Title: LOC100488897 (ovostatin) in Xenopus tropicalis

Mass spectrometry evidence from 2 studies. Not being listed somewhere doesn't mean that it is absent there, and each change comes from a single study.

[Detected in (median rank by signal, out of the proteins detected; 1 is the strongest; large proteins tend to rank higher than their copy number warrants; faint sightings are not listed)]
• toe tip with claw; rank 16 of 2100 (1 study)
• stratum corneum; rank 16 of 290 (1 study)
• toe tip; rank 50 of 2300 (1 study)
• back skin; rank 49 of 2100 (1 study)

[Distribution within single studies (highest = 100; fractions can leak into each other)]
• toe tip with claw 100, back skin 25, toe tip 20

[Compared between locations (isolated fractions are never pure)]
• Xenopus tropicalis; clawed inner toe tips vs back skin: 3.4-fold higher (n=3)